**PGRMC2, Cytochrome b5 heme-binding domain-containing protein, Cavia porcellus**

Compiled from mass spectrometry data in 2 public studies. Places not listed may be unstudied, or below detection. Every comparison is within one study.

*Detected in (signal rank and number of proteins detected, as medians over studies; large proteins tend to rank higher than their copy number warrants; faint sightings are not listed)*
• sclera: #1400 of 6100 (1 study)
• choroid: #1600 of 6700 (1 study)
• retina: #1900 of 6600 (1 study)

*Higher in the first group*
• aortic constriction plus isoproterenol heart failure vs sham control — left ventricle free wall of guinea pig hearts — 1.4× (n=4)

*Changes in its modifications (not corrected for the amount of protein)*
• S104 phosphorylation (XP_005006834.1): aortic constriction plus isoproterenol heart failure vs sham control — left ventricle free wall of guinea pig hearts — 1.7× higher (n=4)
• S104 phosphorylation (XP_005006834.1): SB p38 inhibitor treatment vs no inhibitor, both in aortic constriction plus isoproterenol heart failure — left ventricle free wall of guinea pig hearts — 1.6× lower (n=4)